**Gsta4 Glutathione S-transferase alpha-4, Rattus norvegicus**

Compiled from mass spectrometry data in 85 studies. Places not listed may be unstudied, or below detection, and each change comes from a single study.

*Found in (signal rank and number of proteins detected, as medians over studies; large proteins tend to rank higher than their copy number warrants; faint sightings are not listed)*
ovary [#93 of 2400 (1 study)]
lung [#160 of 5100 (3 studies, 140 to 330)]
testis [#150 of 3000 (4 studies, 120 to 340)]
Sertoli cells [#180 of 4400 (1 study)]
kidney [#200 of 4000 (6 studies, 140 to 350)]
kidney tubules [#330 of 5900 (1 study)]
cochlea [#200 of 2000 (1 study)]
spermatocytes [#300 of 4300 (1 study)]
PC12 cells [#290 of 3600 (3 studies, 180 to 350)]
liver [#300 of 3000 (14 studies, middle half 230 to 400)]
urine [#320 of 1900 (1 study)]
glomerulus [#610 of 6200 (1 study)]
bronchoalveolar lavage fluid [#170 of 470 (1 study)]
primary hepatocytes [#390 of 2200 (1 study)]
spermatids [#600 of 4200 (1 study)]
trigeminal ganglion [#640 of 4800 (1 study)]
right atrium [#740 of 5700 (1 study)]
cultured neuronal cells [#780 of 6300 (1 study)]
cerebrospinal fluid [#330 of 990 (1 study)]
left atrium [#810 of 5600 (1 study)]
neurointermediate lobe of pituitary [#960 of 7400 (2 studies, 780 to 1100)]
right ventricle [#840 of 5300 (1 study)]
saliva [#230 of 360 (1 study)]
liver microtissues [#360 of 880 (1 study)]
left ventricle [#930 of 5400 (1 study)]
cerebellar white matter [#930 of 4900 (1 study)]
heart left ventricle [#770 of 3300 (4 studies, 630 to 930)]
ependymal cells [#480 of 1100 (1 study)]
heart [#840 of 3100 (12 studies, middle half 620 to 1200)]
cardiomyocytes [#940 of 3000 (3 studies, 430 to 1200)]
cerebellum molecular layer [#1200 of 5100 (1 study)]
brain [#970 of 3000 (8 studies, middle half 840 to 1400)]
submandibular gland [#1300 of 4700 (1 study)]
lateral septum [#1200 of 3800 (1 study)]
oligodendrocyte precursor cells [#1100 of 3400 (1 study)]
hippocampus [#1300 of 4600 (8 studies, middle half 1000 to 1500)]
cerebral cortex [#1200 of 3900 (1 study)]
nucleus accumbens [#1500 of 5900 (2 studies, 1000 to 2000)]
heart ventricle [#1100 of 2100 (1 study)]
frontal cortex [#1800 of 5800 (2 studies, 850 to 2700)]
spinal cord [#1700 of 4900 (3 studies, 340 to 2000)]
spleen [#1300 of 2600 (1 study)]
medial amygdala [#1700 of 4500 (1 study)]
atrial cardiomyocytes [#1800 of 4400 (1 study)]
neocortex [#1900 of 3300 (1 study)]
cardiac fibroblasts [#1900 of 2800 (1 study)]
medial prefrontal cortex [#2500 of 4500 (1 study)]
cortical neurons [#2700 of 4700 (1 study)]
bone marrow mesenchymal stromal cells [#4200 of 7300 (1 study)]

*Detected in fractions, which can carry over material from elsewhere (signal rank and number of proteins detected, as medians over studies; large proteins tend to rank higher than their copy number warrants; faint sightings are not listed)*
juxtamedullary renal cortex, depleted of abundant proteins [#140 of 1500 (1 study)]
outer renal cortex, depleted of abundant proteins [#150 of 1500 (1 study)]
primary hepatocytes, culture medium [#140 of 720 (1 study)]
PC12 cells, culture medium [#350 of 1900 (1 study)]
cultured neuronal cells, culture medium [#460 of 2900 (1 study)]
liver, microsomes [#1300 of 5400 (1 study)]

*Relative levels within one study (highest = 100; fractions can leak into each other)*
testis 100, lung 95, kidney 93, liver 88, down to skeletal muscle 3
kidney 100, lung 70, testis 66, skeletal muscle 3
testis 100, kidney 84, liver 76, brain 17

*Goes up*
hippocampus of 8.5-month-old male rats | NHE6 knockout vs wild type | 1.3x (n=7)
rat 3D liver microtissues (spheroids of hepatocytes) | 750 µM phenobarbital (72 h) vs untreated | 1.4x (n=4)
rat PC12 cells (total cell lysate) | ATG5 knockout vs wild type | 2.3x (n=3)

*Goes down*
colonic epithelial cells isolated from male Wistar Munich rats | bile acid diet (1% w/w, 10 days) vs control diet | 1.4x (n=5)
neonatal rat ventricular myocytes in culture | Tbx18 transduction vs GFP transduction | 1.4x (n=5)

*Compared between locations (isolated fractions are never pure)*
Rattus norvegicus brain | synaptic vesicle fraction vs synaptosome fraction | 5.3x lower (n=3)
Rattus norvegicus | brain vs liver | 4.4x lower (n=3)
Rattus norvegicus | cardiac fibroblasts vs cardiomyocytes | 4.5x lower (n=3)
femoral bone tissue of rats | defect callus with scaffold vs contralateral bone, diabetic rats, 21 days | 2x lower (n=4)
Rattus norvegicus INS-1E cells | cytoplasm vs total lysate | 2.7x higher (n=3)
Rattus norvegicus | tubules vs glomeruli, after ex vivo perifusion | 2.9x higher (n=3)
Rattus norvegicus | liver vs brain | 6.3x higher (n=8, technical repeats)
Rattus norvegicus | lung vs kidney | 1.5x lower (n=4)
Rattus norvegicus | skeletal muscle vs liver, both fresh frozen | 18x lower (n=4)
Rattus norvegicus | skeletal muscle vs heart | 6x lower (n=8, technical repeats)
Rattus norvegicus | leg muscle vs kidney | 31x lower (n=4)